## Type II peroxiredoxin E (VIT_08s0007g03970), Vitis vinifera [G1JT87]

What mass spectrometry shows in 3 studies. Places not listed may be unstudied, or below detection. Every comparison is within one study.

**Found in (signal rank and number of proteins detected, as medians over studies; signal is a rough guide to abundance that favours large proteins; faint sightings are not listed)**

  leaf (Vitis vinifera with Grapevine red blotch virus)  rank 88 of 3000 (1 study)
  leaf  rank 91 of 2900 (1 study)
  young leaf  rank 150 of 2400 (1 study)
  young leaf (Vitis vinifera with Grapevine red blotch virus)  rank 160 of 2400 (1 study)
  leaf petiole  rank 460 of 3900 (1 study)
  berry mesocarp  rank 270 of 1400 (1 study)
  leaf petiole (Vitis vinifera with Grapevine red blotch virus)  rank 490 of 4000 (1 study)
  berry skin  rank 460 of 1000 (1 study)
  berry skin (Vitis vinifera with Vitis berlandieri with Vitis riparia)  rank 470 of 1000 (1 study)
  berry skin (Vitis vinifera with Vitis labrusca)  rank 450 of 820 (1 study)

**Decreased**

  veraison vs pre-veraison — berry mesocarp of Niagara Rosada grapevine — 2.2-fold (n=3)
  post-veraison vs pre-veraison — berry mesocarp of Niagara Rosada grapevine — 2-fold (n=3)